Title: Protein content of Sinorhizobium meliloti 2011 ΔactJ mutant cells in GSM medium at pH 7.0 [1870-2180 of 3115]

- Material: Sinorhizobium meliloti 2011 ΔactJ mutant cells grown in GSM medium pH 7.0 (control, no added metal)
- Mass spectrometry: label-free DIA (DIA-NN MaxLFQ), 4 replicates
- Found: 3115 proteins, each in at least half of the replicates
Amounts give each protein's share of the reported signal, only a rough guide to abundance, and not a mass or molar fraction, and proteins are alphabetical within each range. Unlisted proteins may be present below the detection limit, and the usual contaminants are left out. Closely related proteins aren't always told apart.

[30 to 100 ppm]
aat (Leucyl/phenylalanyl-tRNA--protein transferase) [Q92QK2]; actP1 (Copper-transporting ATPase 1) [P58341]; ade3 (Adenine deaminase 3) [Q92YE2]; amiC (N-acetylmuramoyl-L-alanine amidase) [Q926D3]; betB1 (Betaine aldehyde dehydrogenase 1) [P54222]; betT (BetT) [Q92WM0]; bioM (Biotin ABC transporter, ATP-binding component) [Q92RI1]; cheB1 (Protein-glutamate methylesterase/protein-glutamine glutaminase of group 1 operon) [Q52883]; citE (Probable citrate lyase beta chain (Citrase) (Citryl-CoA lyase subunit)) [Q92LA2]; creA (CreA protein) [Q92NP0]; cyaD1 (Adenylate cyclase transmembrane protein) [Q92SD3]; cyaD2 (Adenylate/guanylate cyclase transmembrane protein) [Q92P33]; deoB (Phosphopentomutase) [Q92T47]; dnaQ (DNA polymerase III subunit epsilon) [Q92TE8]; etf (Electron transfer flavoprotein-ubiquinone oxidoreductase) [Q92R77]; etfA2 (EtfA2 electron-transport flavoprotein, alpha-subunit) [Q92YV2]; eutD (EutD) [Q92WC3]; exoK (Endo-1,3-1,4-beta-glycanase ExoK) [P33693]; exsC (6-carboxy-5,6,7,8-tetrahydropterin synthase) [Q7ANP0]; flgK (Flagellar hook-associated protein 1) [Q92RZ2]; ftsK (DNA translocase FtsK) [Q92L89].
fur (Ferric uptake regulation protein) [Q92LL6]; fusA2 (Elongation factor G) [Q92XB0]; glnE (Bifunctional glutamine synthetase adenylyltransferase/adenylyl-removing enzyme) [Q92R86]; glpK (Glycerol kinase) [O86033]; glxD (Glutamate synthase large subunit-like protein) [O87392]; groES4 (Co-chaperonin GroES 4) [Q92ZQ3]; hisV (Histidine ABC transporter, ATP-binding protein) [Q7APC0]; hutC (Histidine utilization repressor transcription regulator) [Q92MC8]; kduD (2-deoxy-D-gluconate 3-dehydrogenase) [Q92MQ0]; ku (Non-homologous end joining protein Ku) [Q92TV2]; livM (ABC-type branched-chain amino acid transport system, permease component) [Q92MX2]; lpxK (Tetraacyldisaccharide 4'-kinase) [Q92RP7]; lysM (Lysozyme) [Q92VM9]; mccB (Methylcrotonoyl-CoA carboxylase biotinylated subunit protein) [Q92VJ8]; moeA (Molybdopterin molybdenumtransferase) [Q92PR7]; mraZ (Transcriptional regulator MraZ) [Q92NL3]; nspC (Carboxynorspermidine/carboxyspermidine decarboxylase) [Q92TG9]; pckR (Phosphoenolpyruvate carboxykinase regulator transcription regulator) [Q7APB5]; pdxR (4-phospho-D-erythronate dehydrogenase) [Q92RK3]; prbD (PrbD ABC transporter ATP-binding protein, mediates the uptake of proline betaine at both high and low osmolarities) [Q92NE8]; priA (Primosomal protein N') [Q92LK4].
pssA (CDP-diacylglycerol--serine O-phosphatidyltransferase) [Q7APE0]; pstA (Phosphate transport system permease protein PstA) [Q92SA2]; R01393 (UPF0178 protein R01393) [Q92QD8]; RA0587 (Probable phosphoketolase 2) [Q92ZA4]; recG (ATP-dependent DNA helicase RecG) [Q92PS7]; redB (Glycosyltransferase protein) [Q92VD8]; repA2 (RepA2 replication protein) [Q92XG0]; repB3 (Smb01f11-replication protein) [Q92TK1]; rhaD (Hypothetical oxidoreductase) [Q92S13]; ropB1 (Probable outer membrane protein) [Q92QX0]; SMa0058 (N-acylglucosamine 2-epimerase family protein) [Q931B8]; SMa0064 (Dehydratase/enolase) [Q931B3]; SMa0144 (Anti-sigma factor) [Q930W8]; SMa0149 (Transcription elongation factor GreA/GreB C-terminal domain-containing protein) [Q930W5]; SMa0180 (Epimerase) [Q930U9]; SMa0229 (Transcription elongation factor GreA/GreB C-terminal domain-containing protein) [Q930S2]; SMa0495 (ABC transporter, periplasmic solute-binding protein) [Q930D8]; SMa0496 (Transcriptional regulator) [Q930D7]; SMa0592 (Type II toxin-antitoxin system HipA family toxin) [Q92ZY8]; SMa0633 (Uncharacterized protein) [Q92ZW5]; SMa0967 (HEPN domain-containing protein) [Q92ZG2].
SMa1001 (histidine kinase) [Q92YE9]; SMa1326 (Bacterial bifunctional deaminase-reductase C-terminal domain-containing protein) [Q92YY9]; SMa1337 (ABC transporter, periplasmic solute-binding protein) [Q92YY1]; SMa1410 (Oxidoreductase) [Q92YU2]; SMa1450 (Thiolase) [Q92YS2]; SMa1505 (Transcriptional regulator, GntR family) [Q92YP4]; SMa1968 (Amidotransferase) [Q92Y08]; SMa2009 (VOC domain-containing protein) [Q92XY8]; SMa2105 (Fido domain-containing protein) [Q92XU2]; SMa2109 (NmrA-like domain-containing protein) [Q92XU0]; SMa2201 (RidA family protein) [Q92XQ6]; SMc00038 (Diguanylate cyclase/phosphodiesterase) [Q92KJ3]; SMc00098 (Probable transcriptional regulator) [Q92RD0]; SMc00105 (Probable alcohol dehydrogenase) [Q92RC3]; SMc00241 (Transcriptional regulator) [Q92PR5]; SMc00245 (ABC transporter ATP-binding protein) [Q92PR1]; SMc00261 (Fatty-acid-CoA ligase) [Q92PP7]; SMc00322 (histidine kinase) [Q92KT1]; SMc00413 (Histidine phosphatase family protein) [Q92KS0]; SMc00467 (YcjX family protein) [Q92PF6]; SMc00507 (PilZ domain-containing protein) [Q92PJ2].
SMc00606 (Ribonuclease) [Q92QW8]; SMc00638 (Heat resistant agglutinin 1 protein) [Q92MA0]; SMc00650 (Hypothetical transmembrane protein) [Q92JY5]; SMc00679 (Transcription regulator AraC family) [Q92MD3]; SMc00795 (Glycine zipper domain-containing protein) [Q92RV1]; SMc00828 (Nudix hydrolase domain-containing protein) [Q92RS6]; SMc00921 (Hypothetical signal peptide protein) [Q92KL7]; SMc01014 (HpcH/HpaI aldolase/citrate lyase domain-containing protein) [Q92KE3]; SMc01017 (Acetyltransferase) [Q92QA6]; SMc01194 (Metallo-beta-lactamase domain-containing protein) [Q92PX2]; SMc01279 (Replication-associated recombination protein A) [Q92QE5]; SMc01349 (N-acetyltransferase domain-containing protein) [Q92QK4]; SMc01416 (Transcriptional regulator) [Q92NS8]; SMc01445 (Uncharacterized protein) [Q92K46]; SMc01532 (Alpha-glycosylase) [Q92N32]; SMc01543 (Uncharacterized protein) [Q92NC2]; SMc01548 (YCII-related domain-containing protein) [Q92NB3]; SMc01576 (Oxidoreductase) [Q92NJ3]; SMc01608 (ATP-binding ABC transporter) [Q92NI2]; SMc01632 (Substrate-binding periplasmic protein) [Q92NG1]; SMc01665 (Hypothetical transmembrane protein) [Q92ND1].
SMc01725 (Conserved hypothetical transmembrane protein) [Q92SF9]; SMc01846 (Hydrolase glycosidase) [Q92NK4]; SMc01850 (Transglycosylase SLT domain-containing protein) [Q92K36]; SMc01965 (Spermidine/putrescine ABC transporter ATP-binding subunit) [Q92MW0]; SMc02033 (Sugar-binding periplasmic protein) [Q92MR7]; SMc02105 (GNAT family N-acetyltransferase) [Q92Q59]; SMc02139 (GcrA cell cycle regulator) [Q92KP9]; SMc02153 (AAA family ATPase) [Q92SB0]; SMc02202 (Uncharacterized protein) [Q92SB6]; SMc02222 (Hypothetical transmembrane protein) [Q92KP7]; SMc02283 (Copper-containing oxidoreductase signal peptide protein) [Q92S42]; SMc02425 (Transcription regulator GntR family) [Q92ML3]; SMc02432 (Hypothetical transmembrane protein) [Q92JZ9]; SMc02460 (MurR/RpiR family transcriptional regulator) [Q92MQ4]; SMc02469 (Oxidoreductase) [Q92LI6]; SMc02519 (Glycerol-3-phosphate and glycerol ABC transporter, ATP-binding component) [Q92LM4]; SMc02554 (ADP-ribose pyrophosphatase) [Q92R23]; SMc02555 (Conserved hypothetical signal peptide protein) [Q92R24]; SMc02559 (Hydrolase) [Q92R27]; SMc02580 (Hydantoinase/oxoprolinase family protein) [Q92KV0]; SMc02583 (DNA repair protein MmcB-related protein) [Q92TA2].
SMc02697 (MaoC-like domain-containing protein) [Q92N63]; SMc02701 (Nudix hydrolase) [Q92N59]; SMc02702 (DUF1285 domain-containing protein) [Q92N58]; SMc02712 (Calcineurin-like phosphoesterase domain-containing protein) [Q92K16]; SMc02754 (Phosphocarrier HPR transmembrane protein) [Q92TC0]; SMc02824 (Hypothetical transmembrane protein) [Q92KU3]; SMc02890 (Probable outer membrane receptor) [Q92SY3]; SMc03103 (Carbon monoxide dehydrogenase medium subunit transmembrane protein) [Q92LP5]; SMc03130 (Xylose isomerase-like TIM barrel domain-containing protein) [Q92LR7]; SMc03138 (Sugar kinase) [Q92LS4]; SMc03186 (Transcription regulator LysR family) [Q92LV4]; SMc03210 (Transcription regulator, AsnC family) [Q92LT2]; SMc03235 (Co-chaperone DjlA N-terminal domain-containing protein) [Q92LH5]; SMc03787 ((2Fe-2S)-binding protein) [Q92JS8]; SMc03792 (DUF1737 domain-containing protein) [Q92LA3]; SMc03845 (DUF1223 domain-containing protein) [Q92JS1]; SMc04007 (N-formylglutamate amidohydrolase) [Q92M61]; SMc04025 (Hypothetical transmembrane protein) [Q92JW9]; SMc04046 (CENP-V/GFA domain-containing protein) [Q92M27]; SMc04057 (DUF403 domain-containing protein) [Q92M17]; SMc04058 (Transglutaminase-like domain-containing protein) [Q92M16].
SMc04059 (VWFA domain-containing protein) [Q92JW7]; SMc04125 (ABC transporter, permease) [Q92T53]; SMc04127 (Sugar ABC transporter, ATP-binding protein) [Q92T55]; SMc04176 (Mechanosensitive ion channel family protein) [Q92NZ5]; SMc04178 (DUF924 domain-containing protein) [Q92NZ4]; SMc04188 (CENP-V/GFA domain-containing protein) [Q92NY4]; SMc04209 (Glycosyltransferase family 2 protein) [Q92NX1]; SMc04253 (Probable dehydrogenase) [Q92P70]; SMc04260 (Probable transcriptional regulator) [Q92P63]; SMc04265 (Polyketide cyclase) [Q92P58]; SMc04274 (Endonuclease) [Q92NW7]; SMc04388 (Probable omega-amino acid--pyruvate aminotransferase) [Q92L05]; SMc04397 (L-sorbosone dehydrogenase, NADP dependent protein) [Q92KZ6]; SMc04402 (Dihydrodipicolinate synthase family protein) [Q92KZ1]; smoC (Probable transcription regulator) [Q92N01]; SM_b20118 (RidA family protein) [Q92X44]; SM_b20123 (Transcriptional regulator protein) [Q92X39]; SM_b20179 (PQQ-dependent catabolism-associated beta-propeller protein) [Q92WY3]; SM_b20219 (Response regulator protein) [Q92WW5]; SM_b20285 (Probable transcriptional regulator) [Q92WQ4]; SM_b20347 (Transcriptional regulator) [Q92WK6].
SM_b20387 (Transcriptional regulator protein) [Q92WG6]; SM_b20392 (Transcriptional regulator) [Q92WG1]; SM_b20425 (Transcriptional regulator) [Q92WD1]; SM_b20450 (Regulatory protein) [Q92WB1]; SM_b20515 (Blue-light-activated histidine kinase) [Q92W49]; SM_b20562 (Nucleoside-diphosphate sugar epimerase) [Q92W06]; SM_b20620 (Sugar ABC transporter) [Q926E1]; SM_b20660 (Sugar uptake ABC transporter periplasmic solute-binding protein) [Q926E9]; SM_b20666 (L-fuculose-phosphate aldolase) [Q92TX1]; SM_b20669 (Hydroxypyruvate isomerase) [Q92TW8]; SM_b20747 (Hypothetical enzyme, haloacid dehalogenaseepoxide hydrolase family protein) [Q92TR1]; SM_b20853 (Galactitol 1-phosphate 5-dehydrogenase) [Q92UI4]; SM_b20864 (Conserved hypothetical exported protein) [Q92UH3]; SM_b20874 (2-oxo-4-hydroxy-4-carboxy-5-ureidoimidazoline decarboxylase) [Q92UG3]; SM_b20887 (DUF403 domain-containing protein) [Q92UF0]; SM_b21102 (Transcriptional regulator protein) [Q92VL9]; SM_b21132 (Sulfate transport system permease protein CysT) [Q92VJ0]; SM_b21154 (VOC domain-containing protein) [Q92V89]; SM_b21242 (Glycosyltransferase protein) [Q92VF9]; SM_b21461 (Sugar uptake ABC transporter periplasmic solute-binding protein) [Q926F0]; SM_b21503 (Glycosyltransferase protein) [Q92U10].
SM_b21551 (DUF6969 domain-containing protein) [Q92UU5]; sqdB (UDP-sulfoquinovose synthase) [Q7APB8]; thrB (Homoserine kinase) [Q92RG1]; TRm2011-2a (Probable ISRm2011-2 transposase protein,N-terminal portion) [Q926A8]; trmD (tRNA (guanine-N(1)-)-methyltransferase) [Q92L41]; wgaD (Membrane-anchored protein WgaD (Formerly ExpA4)) [Q92V31]; znuA (High-affinity zinc uptake system protein ZnuA) [Q92P75].

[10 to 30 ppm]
acsA2 (Acetoacetyl-coenzyme A synthetase) [Q9Z3R3]; araE (2-oxoglutarate semialdehyde dehydrogenase) [Q92UE6]; clpS1 (ATP-dependent Clp protease adapter protein ClpS 1) [Q92Q63]; cobB (Hydrogenobyrinate a,c-diamide synthase) [Q92P48]; cpaB1 (Pilus assembly signal peptide protein) [Q92T42]; crtB (Phytoene synthase) [Q92Q17]; cya3 (Putative adenylate cyclase 3) [Q9Z3Q0]; dapF (Diaminopimelate epimerase) [Q92L46]; dht (D-hydantoinase (Dihydropyrimidinase)) [Q92MZ3]; dnaA (Chromosomal replication initiator protein DnaA) [P35890]; dxr (1-deoxy-D-xylulose 5-phosphate reductoisomerase) [Q92LP6]; galE (UDP-glucose 4-epimerase) [Q92S70]; glsA (Glutaminase) [Q92PH0]; glxC (Protein GlxC) [O87391]; gpsA (Glycerol-3-phosphate dehydrogenase [NAD(P)+]) [Q9R9L6]; gst14 (Gst14 glutatione S-transferase) [Q92XJ6]; guaD2 (Guanine deaminase) [Q92UI8]; hexA (Beta-N-acetylhexosaminidase) [Q92V83].
hspC2 (HspC2 heat shock protein) [Q92Z87]; iclR (Acetate operon repressor IclR protein) [Q92TV6]; ilvA (L-threonine dehydratase) [Q92PU9]; int (Integrase) [Q92SB7]; irr (Ferric uptake regulation protein) [Q92SV7]; ispDF (Bifunctional enzyme IspD/IspF) [Q92Q90]; lnt (Apolipoprotein N-acyltransferase) [P58377]; lpsC (Lipopolysaccharide core biosynthesis glycosyltransferase LpsC) [Q9R9M9]; lrp1 (Probable leucine-responsive regulatory protein) [Q92MD5]; mccA (Methylcrotonoyl-CoA carboxylase non-biotinylated subunit protein) [Q92VK0]; mcpS (Methyl-accepting chemotaxis protein) [Q92YM6]; mepA (Murein endopeptidase transmembrane protein) [Q92T29]; murI (Glutamate racemase) [Q92PG8]; nanA (N-acetylneuraminate lyase) [Q92WP0]; ntrP (Protein probably involved in nitrogen regulation and bacteria-plant interaction) [Q7APC5]; paaG (Enoyl-CoA hydratase protein) [Q92TG7]; phoR (histidine kinase) [Q92SA5]; queA (S-adenosylmethionine:tRNA ribosyltransferase-isomerase) [Q92PY5].
R01309 (Putative pre-16S rRNA nuclease) [Q92QL0]; R01310 (UPF0173 metal-dependent hydrolase R01310) [Q92QK9]; R02471 (Urease operon 23 kDa accessory protein) [P42880]; R03186 (UPF0434 protein R03186) [Q92L94]; RA1131 (UPF0337 protein RA1131) [Q92XV9]; recJ (Single-stranded-DNA-specific exonuclease RecJ) [Q92PM0]; repB1 (Probable replication protein B) [Q92XB4]; rimJ (Probable ribosomal-protein-alanine acetyltransferase) [Q92RF7]; rpoE6 (RNA polymerase ECF sigma factor) [Q930W9]; rsmI (Ribosomal RNA small subunit methyltransferase I) [Q92SN5]; SMa0034 (Serralysin-like metalloprotease) [Q931C8]; SMa0137 (Diguanylate cyclase/phosphodiesterase) [Q930X2]; SMa0222 (Transcriptional regulator, GntR family) [Q930S7]; SMa0267 (Transcriptional regulator, GntR family) [Q930Q3]; SMa0316 (Carboxymuconolactone decarboxylase-like domain-containing protein) [Q930M4]; SMa0376 (Hydrolase) [Q930J3]; SMa0400 (Dehydrogenase, Zn-dependent) [Q930I3]; SMa0541 (PRC-barrel domain-containing protein) [Q930B5].
SMa0715 (Nucleoside-diphosphate-sugar epimerase) [Q92ZR9]; SMa1351 (Enolase) [Q92YX4]; SMa1413 (Type II toxin-antitoxin system ParD family antitoxin) [Q92YU1]; SMa1438 (ABC transporter, periplasmic solute-binding protein) [Q92YS7]; SMa1660 (N-acetyltransferase domain-containing protein) [Q92YH1]; SMa1725 (Transcriptional regulator) [Q92YD6]; SMa1736 (Transcriptional regulator, LysR family) [Q92YC8]; SMa1760 (Phosphotransferase) [Q92YB2]; SMa1851 ((S)-2-haloacid dehalogenase) [Q92Y68]; SMa2023 (AB hydrolase-1 domain-containing protein) [Q92XY1]; SMa2199 (ABC transporter, periplasmic solute-binding protein) [Q92XQ7]; SMa2303 (Transcriptional regulator, ROK family) [Q92XK4]; SMc00001 (Chitooligosaccharide deacetylase) [Q92KK0]; SMc00014 (DUF983 domain-containing protein) [Q92RG4]; SMc00157 (MarR family transcriptional regulator) [Q92PC3]; SMc00164 (Phytanoyl-CoA dioxygenase) [Q92PC6]; SMc00174 (Probable ABC transporter) [Q92PD5]; SMc00175 (ABC transporter ATP-binding protein) [Q92PD6].
SMc00185 (ABC transporter ATP-binding transmembrane transmembrane protein) [Q92PE4]; SMc00264 (Dehydrogenase) [Q92PP4]; SMc00740 (DUF1778 domain-containing protein) [Q92MI4]; SMc00800 (Hypothetical transmembrane protein) [Q92KM6]; SMc00805 (Glutamine cyclotransferase) [Q92KM4]; SMc00812 (VOC domain-containing protein) [Q92RT8]; SMc00858 (Methyltransferase small domain-containing protein) [Q92RL8]; SMc00902 (16S rRNA (Guanine(966)-N(2))-methyltransferase RsmD) [Q92RQ7]; SMc00984 (Threonylcarbamoyl-AMP synthase) [Q92RK2]; SMc01013 (Flavin reductase like domain-containing protein) [Q92QA7]; SMc01265 (SpoVR family protein) [Q92QD2]; SMc01330 (Transcription regulator) [Q92QI8]; SMc01374 (L,D-transpeptidase family protein) [Q92KF1]; SMc01413 (YcaO domain-containing protein) [Q92NT0]; SMc01560 (DUF1428 family protein) [Q92NA2]; SMc02241 (Methyltransferase type 11 domain-containing protein) [Q92S79]; SMc02355 (Isochorismatase family protein) [Q92MN1]; SMc02403 (Probable soluble lytic murein transglycosylase) [Q92R56].
SMc02757 (tRNA threonylcarbamoyladenosine biosynthesis protein TsaE) [Q92KV3]; SMc02875 (ATPase BadF/BadG/BcrA/BcrD type domain-containing protein) [Q92SZ5]; SMc02913 (YlxR domain-containing protein) [Q92KT2]; SMc02976 (Transcription regulator MarR family) [Q92LZ3]; SMc02977 (Creatininase family protein) [Q92LZ2]; SMc03058 (Glycosyltransferase) [Q92RY4]; SMc03139 (Phosphosugar isomerase) [Q92LS5]; SMc03838 (Hypothetical transmembrane protein) [Q92L62]; SMc04036 (Amino acid or peptide ABC transporter, ATP-binding component) [Q92M37]; SMc04266 (VOC domain-containing protein) [Q92P57]; SMc04337 (Virulence factor domain-containing protein) [Q92P14]; SMc05018 (DNA or RNA helicase) [B2REE6]; SM_b20003 (Pyrroline-5-carboxylate reductase) [Q92XF5]; SM_b20018 (Probable sugar transport ATP-binding protein) [Q92XE1]; SM_b20065 (DUF3618 domain-containing protein) [Q92X97]; SM_b20256 (Activator of Hsp90 ATPase homologue 1-like C-terminal domain-containing protein) [Q92WT3]; SM_b20654 (Uncharacterized protein) [Q92TY2]; SM_b20674 (Transcriptional regulator, LacI family protein) [Q92TW4].
SM_b20807 (Membrane protein) [Q92W00]; SM_b20881 (Conserved hypothetical exported protein) [Q92UF6]; SM_b21169 (Transcriptional regulator, arsR family protein) [Q92V76]; SM_b21197 (ABC transporter, permease) [Q7ANQ9]; trmJ (tRNA (cytidine/uridine-2'-O-)-methyltransferase TrmJ) [Q92PG7]; truA (tRNA pseudouridine synthase A) [Q92SH4]; vapC (Ribonuclease VapC) [Q92ME0].